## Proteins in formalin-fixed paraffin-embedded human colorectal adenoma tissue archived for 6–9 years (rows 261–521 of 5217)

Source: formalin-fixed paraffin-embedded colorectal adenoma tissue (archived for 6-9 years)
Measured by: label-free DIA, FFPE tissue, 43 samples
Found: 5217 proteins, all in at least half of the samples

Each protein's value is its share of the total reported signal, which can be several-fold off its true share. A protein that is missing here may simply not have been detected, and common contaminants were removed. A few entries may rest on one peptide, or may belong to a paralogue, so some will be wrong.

| rank | gene name | name | share (ppm) | seen in |
| --- | --- | --- | --- | --- |
| 261 | IGKV3-20 | Immunoglobulin kappa variable 3-20 | 560 | 43/43 |
| 262 | PGD | 6-phosphogluconate dehydrogenase, decarboxylating | 560 | 43/43 |
| 263 | CTSB | Cathepsin B | 560 | 43/43 |
| 264 | HADH | Hydroxyacyl-coenzyme A dehydrogenase, mitochondrial | 550 | 43/43 |
| 265 | ILF2 | Interleukin enhancer-binding factor 2 | 550 | 43/43 |
| 266 | RTN4 | Reticulon-4 | 550 | 43/43 |
| 267 | DLST | Dihydrolipoyllysine-residue succinyltransferase component of 2-oxoglutarate dehydrogenase complex, mitochondrial | 550 | 43/43 |
| 268 | ATP5PO | ATP synthase peripheral stalk subunit OSCP, mitochondrial | 540 | 43/43 |
| 269 | COX5B | Cytochrome c oxidase subunit 5B, mitochondrial | 540 | 43/43 |
| 270 | HSPB1 | Heat shock protein beta-1 | 540 | 43/43 |
| 271 | LRPPRC | Leucine-rich PPR motif-containing protein, mitochondrial | 530 | 43/43 |
| 272 | XRCC6 | X-ray repair cross-complementing protein 6 | 530 | 43/43 |
| 273 | VCL | Vinculin | 530 | 43/43 |
| 274 | RPL26 | Large ribosomal subunit protein uL24 | 530 | 43/43 |
| 275 | ELAVL1 | ELAV-like protein 1 | 530 | 43/43 |
| 276 | FABP5 | Fatty acid-binding protein 5 | 530 | 43/43 |
| 277 | RDX | Radixin | 530 | 43/43 |
| 278 | NONO | Non-POU domain-containing octamer-binding protein | 530 | 43/43 |
| 279 | NANS | N-acetylneuraminate-9-phosphate synthase | 520 | 43/43 |
| 280 | CTR9 | RNA polymerase-associated protein CTR9 homolog | 520 | 30/43 |
| 281 | RPS7 | Small ribosomal subunit protein eS7 | 520 | 43/43 |
| 282 | RPS10 | Small ribosomal subunit protein eS10 | 510 | 43/43 |
| 283 | CORO1A | Coronin-1A | 510 | 43/43 |
| 284 | SRSF7 | Serine/arginine-rich splicing factor 7 | 510 | 43/43 |
| 285 | IGKV3D-20 | Immunoglobulin kappa variable 3D-20 | 510 | 43/43 |
| 286 | PSME1 | Proteasome activator complex subunit 1 | 500 | 43/43 |
| 287 | UGDH | UDP-glucose 6-dehydrogenase | 500 | 43/43 |
| 288 | PARK7 | Parkinson disease protein 7 | 500 | 43/43 |
| 289 | RAC1 | Ras-related C3 botulinum toxin substrate 1 | 500 | 43/43 |
| 290 | RPS10-NUDT3 | Small ribosomal subunit protein eS10 | 490 | 43/43 |
| 291 | EZR | Ezrin | 490 | 43/43 |
| 292 | RPS15A | Small ribosomal subunit protein uS8 | 490 | 43/43 |
| 293 | PHB2 | Prohibitin-2 | 490 | 43/43 |
| 294 | CTSD | Cathepsin D | 480 | 43/43 |
| 295 | DDX39A | ATP-dependent RNA helicase DDX39A | 480 | 43/43 |
| 296 | DHX9 | ATP-dependent RNA helicase A | 480 | 43/43 |
| 297 | RNH1 | Ribonuclease inhibitor | 480 | 43/43 |
| 298 | IGLC2 | Immunoglobulin lambda constant 2 | 480 | 43/43 |
| 299 | TPM3 | Tropomyosin 3 | 480 | 43/43 |
| 300 | RPL23 | Large ribosomal subunit protein uL14 | 480 | 43/43 |
| 301 | RPL35A | Large ribosomal subunit protein eL33 | 480 | 43/43 |
| 302 | KHSRP | Far upstream element-binding protein 2 | 480 | 43/43 |
| 303 | EEF1G | Elongation factor 1-gamma | 470 | 43/43 |
| 304 | CAPN1 | Calpain-1 catalytic subunit | 470 | 43/43 |
| 305 | ACAA2 | 3-ketoacyl-CoA thiolase, mitochondrial | 470 | 43/43 |
| 306 | COL6A1 | Collagen alpha-1(VI) chain | 470 | 43/43 |
| 307 | PSAP | Prosaposin | 470 | 43/43 |
| 308 | RPL3 | Large ribosomal subunit protein uL3 | 470 | 43/43 |
| 309 | HLA-A | HLA class I histocompatibility antigen, A alpha chain | 460 | 43/43 |
| 310 | EWSR1 | RNA-binding protein EWS | 460 | 43/43 |
| 311 | SLC25A5 | ADP/ATP translocase 2 | 460 | 43/43 |
| 312 | APOA1 | Apolipoprotein A-I | 460 | 43/43 |
| 313 | SND1 | Staphylococcal nuclease domain-containing protein 1 | 450 | 43/43 |
| 314 | HNRNPA3 | Heterogeneous nuclear ribonucleoprotein A3 | 450 | 43/43 |
| 315 | SRSF2 | Serine/arginine-rich splicing factor 2 | 450 | 43/43 |
| 316 | HMGB1 | High mobility group protein B1 | 450 | 43/43 |
| 317 | SFPQ | Splicing factor, proline- and glutamine-rich | 450 | 43/43 |
| 318 | LMNB2 | Lamin-B2 | 440 | 43/43 |
| 319 | PGRMC1 | Membrane-associated progesterone receptor component 1 | 440 | 43/43 |
| 320 | PPIB | Peptidyl-prolyl cis-trans isomerase B | 440 | 43/43 |
| 321 | RPLP0 | Large ribosomal subunit protein uL10 | 440 | 43/43 |
| 322 | COX6C | Cytochrome c oxidase subunit 6C | 440 | 43/43 |
| 323 | ARPC3 | Actin-related protein 2/3 complex subunit 3 | 440 | 43/43 |
| 324 | ATP5MG | ATP synthase F(0) complex subunit g, mitochondrial | 430 | 43/43 |
| 325 | RPL24 | Large ribosomal subunit protein eL24 | 430 | 43/43 |
| 326 | RPS19 | Small ribosomal subunit protein eS19 | 430 | 43/43 |
| 327 | FLNB | Filamin-B | 430 | 43/43 |
| 328 | RAB11B | Ras-related protein Rab-11B | 430 | 43/43 |
| 329 | RPL36 | Large ribosomal subunit protein eL36 | 430 | 43/43 |
| 330 | RPS21 | Small ribosomal subunit protein eS21 | 430 | 43/43 |
| 331 | SSBP1 | Single-stranded DNA-binding protein, mitochondrial | 430 | 43/43 |
| 332 | ECH1 | Delta(3,5)-Delta(2,4)-dienoyl-CoA isomerase, mitochondrial | 420 | 43/43 |
| 333 | MPO | Myeloperoxidase | 420 | 43/43 |
| 334 | COX7A2 | Cytochrome c oxidase subunit 7A2, mitochondrial | 420 | 43/43 |
| 335 | MYO1D | Unconventional myosin-Id | 420 | 43/43 |
| 336 | TFF3 | Trefoil factor 3 | 420 | 43/43 |
| 337 | RPL19 | Large ribosomal subunit protein eL19 | 420 | 43/43 |
| 338 | RBMX | RNA-binding motif protein, X chromosome | 420 | 43/43 |
| 339 | EEF1D | Elongation factor 1-delta | 410 | 43/43 |
| 340 | CAPZB | F-actin-capping protein subunit beta | 410 | 43/43 |
| 341 | JUP | Junction plakoglobin | 410 | 43/43 |
| 342 | VDAC1 | Non-selective voltage-gated ion channel VDAC1 | 410 | 43/43 |
| 343 | SET | Protein SET | 410 | 43/43 |
| 344 | RPL14 | Large ribosomal subunit protein eL14 | 410 | 43/43 |
| 345 | SPTBN1 | Spectrin beta chain, non-erythrocytic 1 | 410 | 43/43 |
| 346 | MARCKSL1 | MARCKS-related protein | 400 | 43/43 |
| 347 | RPL13A | Large ribosomal subunit protein uL13 | 400 | 43/43 |
| 348 | EFHD2 | EF-hand domain-containing protein D2 | 400 | 43/43 |
| 349 | RRBP1 | Ribosome-binding protein 1 | 400 | 43/43 |
| 350 | GFPT1 | Glutamine--fructose-6-phosphate aminotransferase [isomerizing] 1 | 390 | 43/43 |
| 351 | RPS11 | Small ribosomal subunit protein uS17 | 390 | 43/43 |
| 352 | ARF4 | ADP-ribosylation factor 4 | 390 | 43/43 |
| 353 | HNRNPL | Heterogeneous nuclear ribonucleoprotein L | 390 | 43/43 |
| 354 | SUB1 | Activated RNA polymerase II transcriptional coactivator p15 | 390 | 43/43 |
| 355 | EEF1B2 | Elongation factor 1-beta | 390 | 43/43 |
| 356 | ACTR3 | Actin-related protein 3 | 390 | 43/43 |
| 357 | SERPINB1 | Leukocyte elastase inhibitor | 390 | 43/43 |
| 358 | PRKDC | DNA-dependent protein kinase catalytic subunit | 390 | 43/43 |
| 359 | YWHAH | 14-3-3 protein eta | 380 | 43/43 |
| 360 | HSD17B4 | Peroxisomal multifunctional enzyme type 2 | 380 | 43/43 |
| 361 | HADHA | Trifunctional enzyme subunit alpha, mitochondrial | 380 | 43/43 |
| 362 | CUL3 | Cullin-3 | 380 | 43/43 |
| 363 | TAGLN | Transgelin | 380 | 43/43 |
| 364 | SERPINA1 | Alpha-1-antitrypsin | 370 | 43/43 |
| 365 | ACP1 | Low molecular weight phosphotyrosine protein phosphatase | 370 | 43/43 |
| 366 | MICALL2 | MICAL-like protein 2 | 370 | 43/43 |
| 367 | DYNC1H1 | Cytoplasmic dynein 1 heavy chain 1 | 370 | 43/43 |
| 368 | CCT2 | T-complex protein 1 subunit beta | 370 | 43/43 |
| 369 | ALDH1B1 | Aldehyde dehydrogenase X, mitochondrial | 370 | 43/43 |
| 370 | ANP32A | Acidic leucine-rich nuclear phosphoprotein 32 family member A | 370 | 43/43 |
| 371 | GLRX | Glutaredoxin-1 | 370 | 43/43 |
| 372 | SUCLG2 | Succinate--CoA ligase [GDP-forming] subunit beta, mitochondrial | 370 | 43/43 |
| 373 | APRT | Adenine phosphoribosyltransferase | 360 | 43/43 |
| 374 | CTNNB1 | Catenin beta-1 | 360 | 43/43 |
| 375 | ACADM | Medium-chain specific acyl-CoA dehydrogenase, mitochondrial | 360 | 43/43 |
| 376 | VDAC2 | Non-selective voltage-gated ion channel VDAC2 | 360 | 43/43 |
| 377 | RNPEP | Aminopeptidase B | 360 | 43/43 |
| 378 | NIPAL4 | Magnesium transporter NIPA4 | 360 | 43/43 |
| 379 | DSG2 | Desmoglein-2 | 360 | 43/43 |
| 380 | CTTN | Src substrate cortactin | 360 | 43/43 |
| 381 | MAOA | Amine oxidase [flavin-containing] A | 360 | 43/43 |
| 382 | PSMA4 | Proteasome subunit alpha type-4 | 360 | 43/43 |
| 383 | STIP1 | Stress-induced-phosphoprotein 1 | 360 | 43/43 |
| 384 | GLUD1 | Glutamate dehydrogenase 1, mitochondrial | 360 | 43/43 |
| 385 | CAPZA1 | F-actin-capping protein subunit alpha-1 | 360 | 43/43 |
| 386 | RPL30 | Large ribosomal subunit protein eL30 | 360 | 43/43 |
| 387 | RPLP1 | Large ribosomal subunit protein P1 | 360 | 43/43 |
| 388 | RAB5C | Ras-related protein Rab-5C | 360 | 43/43 |
| 389 | RPL27 | Large ribosomal subunit protein eL27 | 350 | 43/43 |
| 390 | DDX17 | Probable ATP-dependent RNA helicase DDX17 | 350 | 43/43 |
| 391 | SLC25A24 | Mitochondrial adenyl nucleotide antiporter SLC25A24 | 350 | 43/43 |
| 392 | RPS5 | Small ribosomal subunit protein uS7 | 350 | 43/43 |
| 393 | YBX1 | Y-box-binding protein 1 | 350 | 43/43 |
| 394 | PSMA1 | Proteasome subunit alpha type-1 | 350 | 43/43 |
| 395 | LRRC59 | Leucine-rich repeat-containing protein 59 | 350 | 43/43 |
| 396 | TCP1 | T-complex protein 1 subunit alpha | 350 | 43/43 |
| 397 | SORD | Sorbitol dehydrogenase | 350 | 42/43 |
| 398 | UBE2V1 | Ubiquitin-conjugating enzyme E2 variant 1 | 350 | 43/43 |
| 399 | RPS3A | Small ribosomal subunit protein eS1 | 340 | 43/43 |
| 400 | CTNNA1 | Catenin alpha-1 | 340 | 43/43 |
| 401 | MAP4 | Microtubule-associated protein 4 | 340 | 43/43 |
| 402 | SYPL1 | Synaptophysin-like protein 1 | 340 | 43/43 |
| 403 | VIL1 | Villin-1 | 340 | 43/43 |
| 404 | SHMT2 | Serine hydroxymethyltransferase, mitochondrial | 340 | 43/43 |
| 405 | CRIP1 | Cysteine-rich protein 1 | 340 | 43/43 |
| 406 | ACO2 | Aconitate hydratase, mitochondrial | 340 | 43/43 |
| 407 | FGA | Fibrinogen alpha chain | 330 | 43/43 |
| 408 | IGKV3D-11/IGKV3-11 | Immunoglobulin kappa variable 3D-11 | 330 | 43/43 |
| 409 | FBN1 | Fibrillin-1 | 330 | 43/43 |
| 410 | HNRNPH1 | Heterogeneous nuclear ribonucleoprotein H | 330 | 43/43 |
| 411 | ANXA3 | Annexin A3 | 330 | 43/43 |
| 412 | SNRPD3 | Small nuclear ribonucleoprotein Sm D3 | 330 | 43/43 |
| 413 | LYPLA1 | Acyl-protein thioesterase 1 | 330 | 43/43 |
| 414 | ALDH9A1 | 4-trimethylaminobutyraldehyde dehydrogenase | 330 | 43/43 |
| 415 | EIF4EBP1 | Eukaryotic translation initiation factor 4E-binding protein 1 | 330 | 28/43 |
| 416 | PDCD4 | Programmed cell death protein 4 | 330 | 43/43 |
| 417 | CLDN3 | Claudin-3 | 330 | 43/43 |
| 418 | ATIC | Bifunctional purine biosynthesis protein ATIC | 330 | 43/43 |
| 419 | RPS24 | Small ribosomal subunit protein eS24 | 320 | 43/43 |
| 420 | RPS17 | Small ribosomal subunit protein eS17 | 320 | 43/43 |
| 421 | GSR | Glutathione reductase, mitochondrial | 320 | 43/43 |
| 422 | PLP2 | Proteolipid protein 2 | 320 | 43/43 |
| 423 | LCP1 | Plastin-2 | 320 | 43/43 |
| 424 | ARPC1B | Actin-related protein 2/3 complex subunit 1B | 320 | 43/43 |
| 425 | CSTB | Cystatin-B | 320 | 43/43 |
| 426 | CBR1 | Carbonyl reductase [NADPH] 1 | 310 | 43/43 |
| 427 | POTEI | POTE ankyrin domain family member I | 310 | 43/43 |
| 428 | COPG1 | Coatomer subunit gamma-1 | 310 | 43/43 |
| 429 | DDX1 | ATP-dependent RNA helicase DDX1 | 310 | 43/43 |
| 430 | ABHD11 | sn-1-specific diacylglycerol lipase ABHD11 | 310 | 43/43 |
| 431 | GPX2 | Glutathione peroxidase 2 | 310 | 43/43 |
| 432 | FH | Fumarate hydratase, mitochondrial | 310 | 43/43 |
| 433 | LMAN2 | Vesicular integral-membrane protein VIP36 | 310 | 43/43 |
| 434 | SF3B1 | Splicing factor 3B subunit 1 | 310 | 43/43 |
| 435 | ATP5ME | ATP synthase F(0) complex subunit e, mitochondrial | 310 | 43/43 |
| 436 | FLNC | Filamin-C | 310 | 43/43 |
| 437 | UBE2K | Ubiquitin-conjugating enzyme E2 K | 300 | 43/43 |
| 438 | CCT4 | T-complex protein 1 subunit delta | 300 | 43/43 |
| 439 | PRKAR2A | cAMP-dependent protein kinase type II-alpha regulatory subunit | 300 | 43/43 |
| 440 | ARHGDIA | Rho GDP-dissociation inhibitor 1 | 300 | 43/43 |
| 441 | RPL5 | Large ribosomal subunit protein uL18 | 300 | 43/43 |
| 442 | IGLL1 | Immunoglobulin lambda-like polypeptide 1 | 300 | 43/43 |
| 443 | ATP5PD | ATP synthase peripheral stalk subunit d, mitochondrial | 300 | 43/43 |
| 444 | AGR3 | Anterior gradient protein 3 | 300 | 43/43 |
| 445 | PRDX4 | Peroxiredoxin-4 | 300 | 43/43 |
| 446 | RPLP2 | Large ribosomal subunit protein P2 | 300 | 43/43 |
| 447 | ATP5F1C | ATP synthase F(1) complex subunit gamma, mitochondrial | 300 | 43/43 |
| 448 | DPYSL2 | Dihydropyrimidinase-related protein 2 | 290 | 43/43 |
| 449 | ACADVL | Very long-chain specific acyl-CoA dehydrogenase, mitochondrial | 290 | 43/43 |
| 450 | HINT1 | Adenosine 5'-monophosphoramidase HINT1 | 290 | 43/43 |
| 451 | SRSF4 | Serine/arginine-rich splicing factor 4 | 290 | 43/43 |
| 452 | RALY | RNA-binding protein Raly | 290 | 43/43 |
| 453 | ANXA1 | Annexin A1 | 290 | 43/43 |
| 454 | ATP5IF1 | ATPase inhibitor, mitochondrial | 290 | 43/43 |
| 455 | PSME2 | Proteasome activator complex subunit 2 | 290 | 43/43 |
| 456 | MZB1 | Marginal zone B- and B1-cell-specific protein | 280 | 42/43 |
| 457 | FGB | Fibrinogen beta chain | 280 | 43/43 |
| 458 | HP | Haptoglobin | 280 | 43/43 |
| 459 | COPB2 | Coatomer subunit beta' | 280 | 43/43 |
| 460 | CAT | Catalase | 280 | 43/43 |
| 461 | SSR1 | Translocon-associated protein subunit alpha | 280 | 43/43 |
| 462 | CCDC91 | Coiled-coil domain-containing protein 91 | 280 | 40/43 |
| 463 | ASS1 | Argininosuccinate synthase | 280 | 43/43 |
| 464 | RUVBL2 | RuvB-like 2 | 280 | 43/43 |
| 465 | ATP2A2 | Sarcoplasmic/endoplasmic reticulum calcium ATPase 2 | 280 | 43/43 |
| 466 | DDAH2 | Putative hydrolase DDAH2 | 280 | 43/43 |
| 467 | PKP2 | Plakophilin-2 | 270 | 43/43 |
| 468 | EIF2S1 | Eukaryotic translation initiation factor 2 subunit 1 | 270 | 43/43 |
| 469 | MTHFD1 | C-1-tetrahydrofolate synthase, cytoplasmic | 270 | 43/43 |
| 470 | SNRPB | Small nuclear ribonucleoprotein-associated proteins B and B' | 270 | 43/43 |
| 471 | AHNAK | Neuroblast differentiation-associated protein AHNAK | 270 | 43/43 |
| 472 | RPL32 | Large ribosomal subunit protein eL32 | 270 | 43/43 |
| 473 | SH3BGRL | Adapter SH3BGRL | 270 | 43/43 |
| 474 | HNRNPH3 | Heterogeneous nuclear ribonucleoprotein H3 | 270 | 43/43 |
| 475 | SNRPD2 | Small nuclear ribonucleoprotein Sm D2 | 270 | 43/43 |
| 476 | SRSF1 | Serine/arginine-rich splicing factor 1 | 270 | 43/43 |
| 477 | CLTA | Clathrin light chain A | 270 | 43/43 |
| 478 | SARNP | SAP domain-containing ribonucleoprotein | 270 | 43/43 |
| 479 | RPL34 | Large ribosomal subunit protein eL34 | 270 | 43/43 |
| 480 | ENO2 | Gamma-enolase | 270 | 43/43 |
| 481 | IGLL5 | Immunoglobulin lambda-like polypeptide 5 | 270 | 41/43 |
| 482 | CMPK1 | UMP-CMP kinase | 270 | 43/43 |
| 483 | RPL10A | Large ribosomal subunit protein uL1 | 270 | 43/43 |
| 484 | CAPG | Macrophage-capping protein | 270 | 43/43 |
| 485 | FAM3D | Protein FAM3D | 270 | 43/43 |
| 486 | RNASE3 | Eosinophil cationic protein | 260 | 43/43 |
| 487 | DNM2 | Dynamin-2 | 260 | 43/43 |
| 488 | RPN2 | Dolichyl-diphosphooligosaccharide--protein glycosyltransferase subunit 2 | 260 | 43/43 |
| 489 | HNRNPUL2 | Heterogeneous nuclear ribonucleoprotein U-like protein 2 | 260 | 43/43 |
| 490 | RPL17 | Large ribosomal subunit protein uL22 | 260 | 43/43 |
| 491 | ST13 | Hsc70-interacting protein | 260 | 43/43 |
| 492 | PDCD6IP | Programmed cell death 6-interacting protein | 260 | 43/43 |
| 493 | TMEM109 | Voltage-gated monoatomic cation channel TMEM109 | 260 | 43/43 |
| 494 | HPX | Hemopexin | 260 | 43/43 |
| 495 | NIBAN2 | Protein Niban 2 | 260 | 43/43 |
| 496 | LAP3 | Cytosol aminopeptidase | 260 | 43/43 |
| 497 | ETFA | Electron transfer flavoprotein subunit alpha, mitochondrial | 260 | 43/43 |
| 498 | UBE2V2 | Ubiquitin-conjugating enzyme E2 variant 2 | 260 | 43/43 |
| 499 | APEX1 | DNA repair nuclease/redox regulator APEX1 | 250 | 43/43 |
| 500 | ITGA6 | Integrin alpha-6 | 250 | 43/43 |
| 501 | B2M | Beta-2-microglobulin | 250 | 43/43 |
| 502 | DLAT | Dihydrolipoyllysine-residue acetyltransferase component of pyruvate dehydrogenase complex, mitochondrial | 250 | 43/43 |
| 503 | CENPC | Centromere protein C | 250 | 43/43 |
| 504 | LGALS1 | Galectin-1 | 250 | 43/43 |
| 505 | HMGA1 | High mobility group protein HMG-I/HMG-Y | 250 | 43/43 |
| 506 | ANXA6 | Annexin A6 | 250 | 43/43 |
| 507 | CEP350 | Centrosome-associated protein 350 | 250 | 38/43 |
| 508 | MATR3 | Matrin-3 | 250 | 43/43 |
| 509 | SEC22B | Vesicle-trafficking protein SEC22b | 250 | 43/43 |
| 510 | RPS23 | Small ribosomal subunit protein uS12 | 250 | 43/43 |
| 511 | MSN | Moesin | 250 | 43/43 |
| 512 | DLD | Dihydrolipoyl dehydrogenase, mitochondrial | 250 | 43/43 |
| 513 | CSRP1 | Cysteine and glycine-rich protein 1 | 250 | 43/43 |
| 514 | SERBP1 | SERPINE1 mRNA-binding protein 1 | 250 | 43/43 |
| 515 | STOML2 | Stomatin-like protein 2, mitochondrial | 250 | 43/43 |
| 516 | STT3A | Dolichyl-diphosphooligosaccharide--protein glycosyltransferase subunit STT3A | 250 | 43/43 |
| 517 | RAB7A | Ras-related protein Rab-7a | 250 | 43/43 |
| 518 | IGHM | Immunoglobulin heavy constant mu | 250 | 43/43 |
| 519 | GLOD4 | Glyoxalase domain-containing protein 4 | 250 | 43/43 |
| 520 | GFUS | GDP-L-fucose synthase | 250 | 43/43 |
| 521 | METAP2 | Methionine aminopeptidase 2 | 250 | 43/43 |